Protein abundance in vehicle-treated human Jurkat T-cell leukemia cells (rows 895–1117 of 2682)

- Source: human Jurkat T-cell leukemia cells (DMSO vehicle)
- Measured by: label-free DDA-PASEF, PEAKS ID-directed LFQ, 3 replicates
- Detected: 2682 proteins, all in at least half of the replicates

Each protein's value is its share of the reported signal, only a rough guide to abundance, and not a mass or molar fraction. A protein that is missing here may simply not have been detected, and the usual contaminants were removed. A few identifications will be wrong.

| symbol | protein id | amount (ppm) |
| --- | --- | --- |
| KIF15 | Q9NS87 | 130 |
| GGH | Q92820 | 130 |
| GTPBP4 | Q9BZE4 | 130 |
| UBR7 | Q8N806 | 130 |
| TPX2 | Q9ULW0 | 130 |
| ZC3H15 | Q8WU90 | 130 |
| DYNLL1 | P63167 | 130 |
| NAMPT | P43490 | 130 |
| TXNDC9 | O14530 | 130 |
| RAB8A | P61006 | 130 |
| NUCB2 | P80303 | 130 |
| RAC1 | P63000 | 130 |
| TRMT10C | Q7L0Y3 | 130 |
| HAGH | Q16775 | 130 |
| GNL2 | Q13823 | 130 |
| LMAN1 | P49257 | 130 |
| CELF1 | Q92879 | 130 |
| RBM17 | Q96I25 | 130 |
| PALM2AKAP2 | Q9Y2D5 | 130 |
| BZW2 | Q9Y6E2 | 130 |
| PAPSS1 | O43252 | 130 |
| HDGF | P51858 | 130 |
| PSMG1 | O95456 | 130 |
| UBE2V2 | Q15819 | 130 |
| CPSF3 | Q9UKF6 | 130 |
| ATP1A1 | P05023 | 130 |
| HADH | Q16836 | 130 |
| RFC2 | P35250 | 130 |
| EIF1AX | P47813 | 130 |
| EIF1AY | O14602 | 130 |
| ATP2A2 | P16615 | 130 |
| CCDC124 | Q96CT7 | 130 |
| EHD1 | Q9H4M9 | 130 |
| CBX5 | P45973 | 120 |
| ATXN2L | Q8WWM7 | 120 |
| SMARCE1 | Q969G3 | 120 |
| THOC5 | Q13769 | 120 |
| FAM136A | Q96C01 | 120 |
| PMVK | Q15126 | 120 |
| IGF2R | P11717 | 120 |
| CARS1 | P49589 | 120 |
| AKR1A1 | P14550 | 120 |
| RBM26 | Q5T8P6 | 120 |
| RNF40 | O75150 | 120 |
| IKZF1 | Q13422 | 120 |
| SLC25A6 | P12236 | 120 |
| PCLAF | Q15004 | 120 |
| ZNF326 | Q5BKZ1 | 120 |
| GATD3 | P0DPI2 | 120 |
| SUGT1 | Q9Y2Z0 | 120 |
| FUBP1 | Q96AE4 | 120 |
| TXLNG | Q9NUQ3 | 120 |
| FASN | P49327 | 120 |
| THOC2 | Q8NI27 | 120 |
| PCM1 | Q15154 | 120 |
| NT5DC1 | Q5TFE4 | 120 |
| DUT | P33316 | 120 |
| IARS1 | P41252 | 120 |
| PSMC6 | P62333 | 120 |
| PRPF40A | O75400 | 120 |
| HMBS | P08397 | 120 |
| HMGN2 | P05204 | 120 |
| B2M | P61769 | 120 |
| CRYBG1 | Q9Y4K1 | 120 |
| PHF5A | Q7RTV0 | 120 |
| PPM1G | O15355 | 120 |
| TRAP1 | Q12931 | 120 |
| PPIH | O43447 | 120 |
| POMP | Q9Y244 | 120 |
| EPB41L2 | O43491 | 120 |
| WDR18 | Q9BV38 | 120 |
| BTAF1 | O14981 | 110 |
| IVD | P26440 | 110 |
| STMN2 | Q93045 | 110 |
| RBM25 | P49756 | 110 |
| GLS | O94925 | 110 |
| GTF2I | P78347 | 110 |
| FMNL1 | O95466 | 110 |
| SMU1 | Q2TAY7 | 110 |
| LRRFIP1 | Q32MZ4 | 110 |
| RRP1B | Q14684 | 110 |
| MRPS26 | Q9BYN8 | 110 |
| GOT1 | P17174 | 110 |
| MRPL12 | P52815 | 110 |
| SMARCA5 | O60264 | 110 |
| NIFK | Q9BYG3 | 110 |
| IPO5 | O00410 | 110 |
| HEBP2 | Q9Y5Z4 | 110 |
| SLC35A4 | L0R6Q1 | 110 |
| SNX5 | Q9Y5X3 | 110 |
| AHCYL1 | O43865 | 110 |
| HK2 | P52789 | 110 |
| PYM1 | Q9BRP8 | 110 |
| EIF4H | Q15056 | 110 |
| TCEA2 | Q15560 | 110 |
| UBA6 | A0AVT1 | 110 |
| IDI1 | Q13907 | 110 |
| PDCL3 | Q9H2J4 | 110 |
| ZAP70 | P43403 | 110 |
| SNX6 | Q9UNH7 | 110 |
| HGS | O14964 | 110 |
| ELMO1 | Q92556 | 110 |
| CHMP5 | Q9NZZ3 | 110 |
| STXBP3 | O00186 | 110 |
| MIX23 | Q4VC31 | 110 |
| KIF11 | P52732 | 110 |
| PCMT1 | P22061 | 110 |
| GTF2F1 | P35269 | 110 |
| TSR1 | Q2NL82 | 110 |
| NOP14 | P78316 | 110 |
| RPA3 | P35244 | 110 |
| TMPO | P42166 | 110 |
| TBL1XR1 | Q9BZK7 | 110 |
| PPP2CA | P67775 | 110 |
| SNRPC | P09234 | 110 |
| AATF | Q9NY61 | 110 |
| PSMD3 | O43242 | 110 |
| TRIM25 | Q14258 | 110 |
| SMNDC1 | O75940 | 100 |
| ACOX1 | Q15067 | 100 |
| ELAC2 | Q9BQ52 | 100 |
| BRK1 | Q8WUW1 | 100 |
| VAT1 | Q99536 | 100 |
| FKBP15 | Q5T1M5 | 100 |
| CLIC4 | Q9Y696 | 100 |
| PINX1 | Q96BK5 | 100 |
| NAA10 | P41227 | 100 |
| POLDIP3 | Q9BY77 | 100 |
| SOD1 | P00441 | 100 |
| SRRM1 | Q8IYB3 | 100 |
| BCL11B | Q9C0K0 | 100 |
| UTP14A | Q9BVJ6 | 100 |
| RAD21 | O60216 | 100 |
| ITPA | Q9BY32 | 100 |
| VBP1 | P61758 | 100 |
| SNX2 | O60749 | 100 |
| PRRC1 | Q96M27 | 100 |
| RPP30 | P78346 | 100 |
| ANP32E | Q9BTT0 | 100 |
| C9orf78 | Q9NZ63 | 100 |
| SRP19 | P09132 | 100 |
| GIT2 | Q14161 | 100 |
| SEC23B | Q15437 | 100 |
| GLG1 | Q92896 | 100 |
| ATP5MF | P56134 | 100 |
| NCOA5 | Q9HCD5 | 100 |
| COPZ1 | P61923 | 100 |
| POLR2A | P24928 | 100 |
| TMA7 | Q9Y2S6 | 100 |
| NAE1 | Q13564 | 100 |
| NNT | Q13423 | 99 |
| SAFB | Q15424 | 99 |
| AIFM1 | O95831 | 99 |
| NUP214 | P35658 | 98 |
| MAPK14 | Q16539 | 98 |
| THOC3 | Q96J01 | 98 |
| LBR | Q14739 | 98 |
| CWF19L1 | Q69YN2 | 97 |
| PNPT1 | Q8TCS8 | 97 |
| ACTN1 | P12814 | 97 |
| PSMG3 | Q9BT73 | 97 |
| RNMT | O43148 | 97 |
| NDUFS1 | P28331 | 97 |
| RRBP1 | Q9P2E9 | 97 |
| FTO | Q9C0B1 | 97 |
| SNX3 | O60493 | 97 |
| HAT1 | O14929 | 97 |
| FAM120A | Q9NZB2 | 96 |
| PAAF1 | Q9BRP4 | 96 |
| MBNL1 | Q9NR56 | 96 |
| U2SURP | O15042 | 95 |
| METAP1 | P53582 | 95 |
| PRKAR1A | P10644 | 95 |
| NDUFAF4 | Q9P032 | 94 |
| CDK2 | P24941 | 94 |
| PRPS2 | P11908 | 94 |
| LRRC47 | Q8N1G4 | 94 |
| TTLL12 | Q14166 | 93 |
| GNPNAT1 | Q96EK6 | 92 |
| OTUD6B | Q8N6M0 | 92 |
| RNASEH2B | Q5TBB1 | 92 |
| PSMD1 | Q99460 | 92 |
| YTHDC1 | Q96MU7 | 92 |
| CTNNBL1 | Q8WYA6 | 92 |
| RIF1 | Q5UIP0 | 92 |
| DDX19A | Q9NUU7 | 92 |
| PDHB | P11177 | 91 |
| USP11 | P51784 | 91 |
| NARS1 | O43776 | 91 |
| ARHGEF6 | Q15052 | 91 |
| NVL | O15381 | 91 |
| MOCS2 | O96007 | 90 |
| RRP15 | Q9Y3B9 | 90 |
| STAU2 | Q9NUL3 | 90 |
| DDX19B | Q9UMR2 | 90 |
| PSMD10 | O75832 | 90 |
| HSDL2 | Q6YN16 | 90 |
| NABP2 | Q9BQ15 | 90 |
| NUP98 | P52948 | 89 |
| DCTN3 | O75935 | 89 |
| CCAR1 | Q8IX12 | 89 |
| TUBB6 | Q9BUF5 | 89 |
| TMX1 | Q9H3N1 | 89 |
| SDHA | P31040 | 89 |
| TXNL1 | O43396 | 89 |
| UFD1 | Q92890 | 89 |
| RIDA | P52758 | 88 |
| LSM2 | Q9Y333 | 88 |
| CMPK1 | P30085 | 88 |
| SMS | P52788 | 88 |
| CWC15 | Q9P013 | 88 |
| CCDC43 | Q96MW1 | 88 |
| ARHGEF1 | Q92888 | 88 |
| FAM98A | Q8NCA5 | 88 |
| HUWE1 | Q7Z6Z7 | 88 |
| AFG2A | Q8NB90 | 87 |
| OXSR1 | O95747 | 87 |
| MRPS27 | Q92552 | 87 |
| LTA4H | P09960 | 87 |
| ACADVL | P49748 | 87 |
| RAB1B | Q9H0U4 | 86 |
| SNAP23 | O00161 | 86 |
| SEC31A | O94979 | 86 |